Title: Homo sapiens NEDD4 E3 ubiquitin-protein ligase NEDD4 (entries 1 to 265 of 530)

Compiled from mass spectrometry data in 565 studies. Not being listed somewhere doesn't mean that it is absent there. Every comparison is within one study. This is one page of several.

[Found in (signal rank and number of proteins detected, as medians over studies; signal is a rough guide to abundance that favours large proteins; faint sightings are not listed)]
LS174T cells  rank 300 of 3500 (1 study)
Huh7 xenograft tumor (Homo sapiens with Mus musculus)  rank 430 of 4400 (1 study)
RPTEC/TERT1 cells  rank 450 of 4000 (1 study)
HepaRG cells  rank 400 of 2400 (1 study)
ECRF24 cells  rank 680 of 3300 (1 study)
VCaP cells  rank 1100 of 7100 (1 study)
KARPAS-45 cells  rank 810 of 3400 (1 study)
NCI-H1650 cells  rank 820 of 3300 (1 study)
ACHN cells  rank 840 of 3400 (1 study)
lung microvascular endothelial cells  rank 1100 of 4600 (1 study)
LM2 cells  rank 1400 of 7400 (1 study)
SUP-T1 cells  rank 920 of 3100 (1 study)
NALM-6 cells  rank 1500 of 8100 (1 study)
H1299 cells  rank 1500 of 7500 (2 studies, 980 to 2000)
TIG-3 cells  rank 1400 of 6700 (1 study)
A549 cells (Homo sapiens with Simian adenovirus Y25 with Severe acute respiratory syndrome coronavirus 2)  rank 1400 of 6400 (1 study)
NCI-H1568 cells  rank 1500 of 7200 (1 study)
UM-UC-3 cells  rank 1200 of 4100 (2 studies, 700 to 1600)
LOUCY cells  rank 1100 of 3600 (1 study)
ALL-SIL cells  rank 1100 of 3300 (1 study)
HFFF2 cells  rank 1600 of 6700 (1 study)
1321N1 cells  rank 2100 of 11000 (1 study)
mesangial cells  rank 1700 of 6800 (1 study)
RH36 cells  rank 1300 of 4300 (1 study)
SW1710 cells  rank 1000 of 2500 (1 study)
HLE-B3 cells  rank 1400 of 4600 (1 study)
HMC3 cells  rank 1900 of 8100 (2 studies, 1100 to 2700)
PEER cells  rank 1200 of 3400 (1 study)
bone marrow mesenchymal stem cells  rank 1800 of 7100 (1 study)
cervical squamous cell carcinoma cells  rank 1700 of 6300 (1 study)
fibroblasts (Homo sapiens with Murine respirovirus)  rank 1800 of 7300 (1 study)
A-498 cells  rank 1600 of 5300 (2 studies, 910 to 2200)
A549 cells (Homo sapiens with Influenza B virus)  rank 1600 of 5300 (1 study)
HSMM-C3 cells  rank 1400 of 4100 (1 study)
PEO1 cells  rank 1700 of 6300 (1 study)
sputum  rank 1100 of 2600 (1 study)
MFM223 and MDA-MB-231 cells  rank 1900 of 6900 (1 study)
HMEC-1 cells  rank 1300 of 3300 (1 study)
bladder cancer cell lines  rank 1600 of 4900 (1 study)
Caki-1 cells  rank 1300 of 3400 (1 study)
SaOS-2 cells  rank 1900 of 7000 (1 study)
SUM159PT cells  rank 1800 of 6200 (2 studies, 1600 to 2000)
fibroblasts  rank 2000 of 7300 (3 studies, 1800 to 2600)
HSB-2 cells  rank 1400 of 3300 (1 study)
osteoblasts  rank 2000 of 7100 (1 study)
LS1034 cells  rank 2100 of 7900 (1 study)
dermal lymphatic endothelial cells  rank 1600 of 4600 (1 study)
AsPC-1 cells  rank 2000 of 6700 (1 study)
blood platelets  rank 1500 of 3700 (2 studies, 760 to 2200)
A549-ACE2 cells (Homo sapiens with Severe acute respiratory syndrome coronavirus 2)  rank 1900 of 6000 (2 studies, 1500 to 2200)
SK-MEL-147 cells  rank 2200 of 8000 (1 study)
iPSC-derived myoblasts  rank 1900 of 5700 (1 study)
hTERT RPE-1 cells  rank 2100 of 7100 (3 studies, 2100 to 3000)
GAMG cells  rank 2100 of 7000 (2 studies, 1900 to 2300)
CCRF-CEM cells  rank 1500 of 3600 (1 study)
MRC-5 cells  rank 1800 of 4700 (2 studies, 1300 to 2200)
cancer cell lines  rank 2100 of 6900 (2 studies, 1900 to 2400)
CD34+ bone marrow cells  rank 1700 of 4100 (1 study)
colorectal cancer organoids  rank 2100 of 6300 (2 studies, 2000 to 2200)
P12-ICHIKAWA cells  rank 1500 of 3300 (1 study)
low-grade serous ovarian cancer cells  rank 1500 of 3400 (1 study)
CFPAC-1 cells  rank 1200 of 2100 (1 study)
dental pulp stem cells  rank 1700 of 4400 (1 study)
MRC-5 cells (Homo sapiens with Simian adenovirus Y25 with Severe acute respiratory syndrome coronavirus 2)  rank 2000 of 5900 (1 study)
A549-ACE2 cells  rank 2000 of 6000 (2 studies, 1800 to 2200)
cancer-associated fibroblasts  rank 2100 of 6700 (2 studies, 1700 to 2600)
KBM-7 cells  rank 2300 of 7500 (1 study)
BJ-5ta cells  rank 2100 of 6400 (1 study)
LPS141 cells  rank 2400 of 8200 (1 study)
H1792 cells  rank 1400 of 2900 (1 study)
HFFF-TERT fibroblasts (Homo sapiens with Vaccinia virus)  rank 2200 of 6900 (2 studies, 2000 to 2500)
HFFF-TERT fibroblasts  rank 2200 of 6900 (2 studies, 1800 to 2600)
blood neutrophils  rank 1700 of 3800 (5 studies, 510 to 2000)
giant cell tumor of bone cells  rank 2300 of 7000 (1 study)
A549-ACE2 cells (Homo sapiens with Severe acute respiratory syndrome-related coronavirus)  rank 2000 of 5700 (1 study)
pheochromocytoma cells  rank 1600 of 3600 (1 study)
AC16 cells  rank 2200 of 6500 (2 studies, 2000 to 2400)
LS180 cells  rank 2900 of 11000 (1 study)
BT-20 cells  rank 2500 of 8100 (1 study)
HaCaT cells (Homo sapiens with Human alphaherpesvirus 1)  rank 2100 of 5800 (1 study)
HFFF-TERT fibroblasts (Homo sapiens with human cytomegalovirus)  rank 2100 of 5800 (1 study)
UT-7 cells  rank 2200 of 5900 (1 study)
HPB-ALL cells  rank 1600 of 3200 (1 study)
U-87 MG cells  rank 2400 of 7400 (3 studies, 780 to 2600)
liver sinusoidal endothelial cells  rank 2400 of 6800 (1 study)
hCMEC/D3 cells  rank 2100 of 5500 (2 studies, 1800 to 2500)
A549 cells (Homo sapiens with Influenza A virus)  rank 2400 of 7100 (4 studies, 1700 to 3200)
HBEC3-KT cells  rank 2000 of 4600 (1 study)
OV231 cells  rank 2400 of 7200 (1 study)
HCCLM3 cells  rank 2200 of 5800 (1 study)
H226 cells  rank 1600 of 3100 (1 study)
NCH82 cells  rank 1500 of 2600 (1 study)
MDA-MB-231 cells  rank 2000 of 4900 (25 studies, middle half 1500 to 3100)
DU145 cells  rank 2300 of 6200 (2 studies, 2100 to 2400)
HCT-15 cells  rank 2100 of 5400 (1 study)
Ewing sarcoma cells  rank 2500 of 7300 (1 study)
A549 cells  rank 2400 of 6500 (23 studies, middle half 1800 to 2600)
SK-HEP-1 cells  rank 1800 of 3600 (1 study)
renal proximal tubular epithelial cells (Homo sapiens with BK polyomavirus)  rank 2600 of 7500 (1 study)
endothelial cells  rank 2000 of 4300 (1 study)
U2OS cells  rank 2400 of 6600 (13 studies, middle half 1600 to 3000)
ARPE-19 cells  rank 2400 of 6600 (2 studies, 1500 to 3300)
MOLT-16 cells  rank 1700 of 3400 (1 study)
OV81.2 cells  rank 2600 of 7200 (1 study)
temporal artery  rank 2000 of 4200 (1 study)
GSC456 glioblastoma stem cells  rank 2500 of 7000 (1 study)
osteosarcoma cells  rank 2600 of 7100 (1 study)
cultured breast cell line  rank 2500 of 6900 (1 study)
BT-549 cells  rank 2400 of 5900 (4 studies, 1700 to 4500)
SCC13 cells  rank 2000 of 4400 (1 study)
NCI-H2030 cells  rank 2500 of 6500 (2 studies, 2000 to 2900)
PSN1 cells  rank 2900 of 8900 (1 study)
ACH-3P cells  rank 1600 of 2600 (1 study)
HUVEC-CS cells  rank 2400 of 5900 (1 study)
BJ fibroblasts  rank 1500 of 2500 (1 study)
MCF-7 cells  rank 2500 of 6600 (19 studies, middle half 1800 to 3800)
intestinal organoid monolayers (Homo sapiens with microbial community)  rank 2500 of 6300 (1 study)
Caco-2 cells (Homo sapiens with Severe acute respiratory syndrome coronavirus 2)  rank 2500 of 6300 (2 studies, 780 to 4200)
HT-1080 cells  rank 2900 of 8500 (2 studies, 2400 to 3400)
cholangiocytes  rank 2700 of 7500 (1 study)
T47D cells  rank 2300 of 5300 (4 studies, 1100 to 3400)
renal proximal tubular epithelial cells  rank 2800 of 7500 (1 study)
proximal tubular epithelial cells  rank 2500 of 6400 (1 study)
1BR3-hTERT cells  rank 2800 of 7400 (1 study)
MelJuSo cells  rank 2600 of 6700 (1 study)
OECM-1 cells  rank 2600 of 6700 (1 study)
THP-1 macrophages  rank 2500 of 6000 (2 studies, 2200 to 2800)
pluripotent stem cells  rank 2400 of 5600 (1 study)
pancreatic cancer cells  rank 2700 of 7000 (2 studies, 1400 to 4100)
SCaBER cells  rank 2400 of 5400 (1 study)
A2780 cells  rank 2800 of 7600 (2 studies, 1200 to 4500)
organotypic epidermis  rank 2700 of 6700 (1 study)
mobilized peripheral blood CD34+ cells  rank 3000 of 8300 (1 study)
Kasumi-1 cells  rank 2300 of 5000 (2 studies, 2200 to 2400)
placenta barrier model  rank 2800 of 7000 (1 study)
HaCaT cells  rank 2500 of 5800 (5 studies, 1300 to 3200)
NCI-H838 cells  rank 1900 of 3100 (1 study)
dermal microvascular endothelial cells  rank 2700 of 6700 (2 studies, 1500 to 4000)
BLM cells  rank 2900 of 7700 (1 study)
patient-derived tumoroids  rank 2700 of 6600 (1 study)
Caco-2 cells  rank 2600 of 6000 (4 studies, 1500 to 4200)
limbal epithelial stem cells  rank 2200 of 4100 (1 study)
thoracic aorta  rank 2800 of 6800 (1 study)
MCF7-TR cells  rank 1900 of 3100 (1 study)
LX-2 cells  rank 2900 of 7300 (2 studies, 2700 to 3100)
occipital artery  rank 2200 of 4200 (1 study)
SET-2 cells  rank 2600 of 5900 (1 study)
ME-1 cells  rank 2600 of 5800 (1 study)
U937 cells  rank 2700 of 6100 (4 studies, 1900 to 3400)
SNU-423 cells  rank 2800 of 6600 (1 study)
glioblastoma cells  rank 3200 of 8700 (2 studies, 2700 to 3700)
RCC4 cells  rank 2700 of 6300 (1 study)
lentoid bodies  rank 3200 of 8700 (1 study)
liver spheroids  rank 2700 of 5900 (1 study)
THP-1 macrophages (Homo sapiens with Vaccinia virus)  rank 2900 of 7200 (1 study)
dermal fibroblasts  rank 2600 of 5700 (8 studies, middle half 1700 to 3300)
craniopharyngioma  rank 2500 of 5300 (1 study)
LNCaP cells  rank 3300 of 8800 (1 study)
RKO cells  rank 2800 of 6500 (6 studies, 370 to 3700)
BT40 cells  rank 2400 of 4600 (1 study)
bronchial epithelial cells (Homo sapiens with Severe acute respiratory syndrome-related coronavirus)  rank 2600 of 5400 (1 study)
Merkel cell carcinoma xenograft tumor (Homo sapiens with Mus musculus)  rank 3600 of 11000 (1 study)
neutrophils  rank 1900 of 3100 (4 studies, 1700 to 2400)
DKFZ-BT40 cells  rank 2600 of 5600 (1 study)
A1847 cells  rank 2300 of 4400 (1 study)
H460 cells  rank 2900 of 6500 (1 study)
AML blasts  rank 2500 of 5000 (1 study)
synovial membrane  rank 3000 of 7000 (1 study)
bronchial epithelial cells  rank 2600 of 5500 (1 study)
BT-474 cells  rank 3100 of 7300 (2 studies, 2100 to 4000)
mesenchymal stem cells  rank 3000 of 6900 (2 studies, 2900 to 3000)
skin  rank 2200 of 3700 (3 studies, 2000 to 3100)
A549 cells (Homo sapiens with Severe acute respiratory syndrome coronavirus 2)  rank 2300 of 4100 (4 studies, 1900 to 2300)
HCC1937 cells  rank 2300 of 4100 (1 study)
HUVEC  rank 3300 of 8500 (3 studies, 2600 to 4200)
OVCAR-8 cells  rank 2900 of 6300 (2 studies, 2400 to 3400)
DLD-1 cells  rank 2900 of 6600 (5 studies, 390 to 4000)
MOLT-4 cells  rank 2800 of 6100 (1 study)
NCI-H292 cells  rank 2800 of 6000 (1 study)
MCF10A cells  rank 3100 of 7200 (5 studies, 2200 to 3300)
EA.hy926 cells  rank 3300 of 7900 (2 studies, 2800 to 3700)
Jurkat cells  rank 3000 of 6800 (11 studies, middle half 2500 to 3400)
CD34+ hematopoietic stem/progenitor cells  rank 3100 of 7000 (1 study)
BxPC-3 cells  rank 2100 of 3400 (2 studies, 2100 to 2200)
Calu-3 cells (Homo sapiens with Severe acute respiratory syndrome coronavirus 2)  rank 3200 of 7400 (4 studies, 2400 to 4000)
RPE1 cells  rank 2600 of 5100 (2 studies, 2500 to 2800)
bone marrow mesenchymal progenitor cells  rank 2200 of 3500 (1 study)
iPSC-derived astrocytes (Homo sapiens with JC polyomavirus)  rank 3200 of 7600 (1 study)
KG-1a cells  rank 2900 of 6000 (1 study)
Hs 578T cells  rank 2800 of 5600 (2 studies, 1600 to 4000)
bronchial epithelial cells (Homo sapiens with Severe acute respiratory syndrome coronavirus 2)  rank 2800 of 5400 (1 study)
endothelial colony forming cells  rank 3400 of 8300 (1 study)
aortic endothelial cells  rank 3000 of 6100 (2 studies, 1800 to 4100)
kidney tubular epithelial cells  rank 3600 of 9200 (1 study)
H4 cells  rank 2700 of 5100 (1 study)
liver  rank 2800 of 5100 (5 studies, 2300 to 4800)
RD cells  rank 3400 of 7700 (2 studies, 1900 to 4800)
keratinocytes  rank 2700 of 4900 (1 study)
HFFF2 cells (Homo sapiens with Human betaherpesvirus 5)  rank 3200 of 6800 (1 study)
COR-L24 cells  rank 3600 of 8500 (1 study)
brain microvascular endothelial cells  rank 2800 of 5100 (4 studies, 2300 to 3000)
low-density neutrophils  rank 2200 of 3200 (1 study)
IMR-90 cells  rank 3400 of 7500 (1 study)
SW1990 cells  rank 3300 of 7000 (1 study)
HMy2.C1R cells  rank 3400 of 7700 (1 study)
T-ALL cells  rank 3400 of 7500 (1 study)
NCI-H660 cells  rank 3800 of 9500 (1 study)
A549 cells (Homo sapiens with Human adenovirus C serotype 5)  rank 2900 of 5600 (1 study)
hepatic stellate cells  rank 3100 of 6400 (1 study)
A549-hACE2 cells (Homo sapiens with Severe acute respiratory syndrome coronavirus 2)  rank 3200 of 6700 (1 study)
Calu-3 cells  rank 3400 of 7400 (2 studies, 2300 to 4500)
MOLM-13 cells  rank 2400 of 3800 (1 study)
carotid atherosclerotic plaque  rank 2600 of 4400 (1 study)
WM239A cells  rank 3300 of 7200 (1 study)
A673 cells  rank 3000 of 5900 (2 studies, 2200 to 3800)
neuroepithelial stem cells  rank 2300 of 3200 (1 study)
AML cells  rank 3000 of 5700 (1 study)
skeletal muscle  rank 2700 of 4700 (3 studies, 1700 to 2800)
A549-hACE2 cells  rank 3300 of 6700 (1 study)
MCF7 and T47D cells  rank 3500 of 7400 (1 study)
Hep3B2.1-7 cells  rank 3300 of 6600 (1 study)
H441 cells  rank 3600 of 7700 (2 studies, 2800 to 4400)
mammary epithelial and breast cancer cell lines  rank 2700 of 4300 (1 study)
pelvis bone marrow  rank 3000 of 5500 (1 study)
A375 cells  rank 3200 of 6200 (10 studies, middle half 2800 to 3500)
HEL92.1.7 cells  rank 3100 of 5800 (1 study)
coronary artery endothelial cells  rank 2800 of 4800 (2 studies, 2500 to 3200)
coronary artery smooth muscle cells  rank 2600 of 4000 (1 study)
pericytes  rank 3300 of 6500 (1 study)
K562 cells  rank 3500 of 7000 (17 studies, middle half 2800 to 4300)
DKFZ-BT66 cells  rank 3100 of 5700 (1 study)
SK-N-BE(2) cells  rank 3600 of 7600 (1 study)
pancreatic stellate cells  rank 2700 of 4200 (1 study)
pelvis  rank 3100 of 5400 (1 study)
Panc-1 cells  rank 3400 of 6600 (5 studies, 2500 to 4400)
synovial fibroblasts  rank 3200 of 6000 (1 study)
U1 cells (Homo sapiens with Human immunodeficiency virus 1)  rank 3400 of 6400 (1 study)
Huh1 cells  rank 3200 of 5900 (2 studies, 2500 to 4000)
KGN cells  rank 2700 of 4100 (3 studies, 2400 to 3100)
umbilical vein endothelial cells  rank 3300 of 5900 (3 studies, 2900 to 3400)
SW1463 cells  rank 4000 of 8600 (1 study)
pericytes (Homo sapiens with Human immunodeficiency virus 1 with Severe acute respiratory syndrome coronavirus 2)  rank 3500 of 6500 (1 study)
gingival fibroblasts (Homo sapiens with Human alphaherpesvirus 1)  rank 3100 of 5200 (1 study)
SKM-1 cells  rank 3300 of 6000 (1 study)
skin fibroblasts  rank 2900 of 4500 (5 studies, 1500 to 3200)
pancreatic duct-like organoids  rank 3000 of 5000 (2 studies, 2500 to 3600)
peripheral blood leukemia cells  rank 3200 of 5600 (3 studies, 3000 to 3600)
peripheral blood AML blasts  rank 3200 of 5500 (1 study)
cardiac endothelial cells  rank 4000 of 8400 (1 study)
ML-2 cells  rank 3300 of 5800 (1 study)
HFF-1 cells  rank 3200 of 5400 (3 studies, 2700 to 3400)
RC-K8 cells  rank 3900 of 7800 (1 study)
BE(2)-C cells  rank 3800 of 7400 (1 study)
naive pluripotent stem cells  rank 2900 of 4300 (1 study)
liver endothelial cells  rank 4000 of 8400 (1 study)
colorectal tumor  rank 2800 of 4000 (1 study)
PNT1A cells  rank 3200 of 5300 (1 study)
DAOY cells  rank 3400 of 5900 (2 studies, 2000 to 4800)
Ramos cells  rank 3600 of 6700 (2 studies, 3500 to 3700)
NCI-H1975 cells  rank 3900 of 7900 (1 study)
MIA PaCa-2 cells  rank 3600 of 6500 (4 studies, 3500 to 4900)
U251 cells  rank 3600 of 6600 (2 studies, 2100 to 5100)
blood outgrowth endothelial cells  rank 4000 of 8300 (1 study)
trophoblast stem cells  rank 3200 of 5200 (2 studies, 2400 to 4000)
iPSC-derived endothelial cells  rank 3600 of 6700 (1 study)